## Drosophila melanogaster Large ribosomal subunit protein eL13 (RpL13) [P41126]

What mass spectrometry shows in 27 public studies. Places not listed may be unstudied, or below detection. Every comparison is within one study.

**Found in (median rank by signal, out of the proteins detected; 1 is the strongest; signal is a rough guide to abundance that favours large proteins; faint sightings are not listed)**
- testis	#68 of 5700 (1 study)
- male accessory gland	#48 of 1500 (1 study)
- larva	#90 of 5100 (2 studies, 71 to 110)
- prepupa	#130 of 6900 (1 study)
- embryo	#63 of 1600 (1 study)
- S2R+ cells	#110 of 4200 (1 study)
- S2 cells	#74 of 1400 (1 study)
- S2 cells (Drosophila melanogaster with Cricket paralysis virus)	#62 of 750 (2 studies, 45 to 80)
- whole body	#230 of 3100 (3 studies, 230 to 290)
- flight muscle	#220 of 2200 (1 study)
- midgut	#180 of 1400 (3 studies, 150 to 620)
- head	#360 of 4600 (4 studies, 120 to 500)
- female reproductive tract	#260 of 1700 (1 study)
- trachea	#240 of 700 (1 study)
- preblastoderm embryo extract	#750 of 2500 (1 study)

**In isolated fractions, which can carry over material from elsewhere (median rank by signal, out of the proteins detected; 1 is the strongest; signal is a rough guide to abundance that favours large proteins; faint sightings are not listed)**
- embryo, nuclear matrix	#8 of 1300 (1 study)
- S2 cells, lipid droplets	#37 of 4100 (1 study)
- L2-4 cells, final pellet	#35 of 3300 (1 study)
- embryo, nucleus	#39 of 3600 (1 study)
- L2-4 cells, membranes	#41 of 3900 (1 study)
- L2-4 cells, soluble nuclear extract	#46 of 3800 (1 study)
- L2-4 cells, cytoplasm	#46 of 3300 (1 study)
- L2-4 cells, chromatin	#100 of 3400 (1 study)
- Kc167 cells, nucleus	#120 of 3600 (1 study)
- brain, mitochondria	#410 of 2000 (1 study)

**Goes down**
- dissected guts of adult male Drosophila melanogaster; P. entomophila infection (16 h) vs uninfected: 1.6× (n=5)

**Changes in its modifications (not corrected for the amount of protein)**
- K157 SUMOylation (diGly remnant on lysine) (P41126): ovaries of adult Drosophila melanogaster, Ni-affinity purified and K-GG enriched; 6xHis-SUMO-TR pull-down vs wild-type control pull-down: 190× higher (n=3)